## Equus caballus PDPR pyruvate dehydrogenase phosphatase regulatory subunit

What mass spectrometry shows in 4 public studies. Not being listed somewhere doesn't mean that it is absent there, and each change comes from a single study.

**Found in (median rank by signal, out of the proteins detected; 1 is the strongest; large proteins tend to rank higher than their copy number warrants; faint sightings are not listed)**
right ventricle	rank 630 of 4600 (1 study)
right atrium	rank 610 of 3900 (2 studies, 580 to 640)
left ventricle	rank 660 of 3600 (2 studies, 610 to 720)
left atrium	rank 620 of 3100 (3 studies, 570 to 680)
deep digital flexor tendon	rank 1600 of 3900 (1 study)
common digital extensor tendon	rank 1600 of 3800 (1 study)
superficial digital flexor tendon	rank 2100 of 4600 (1 study)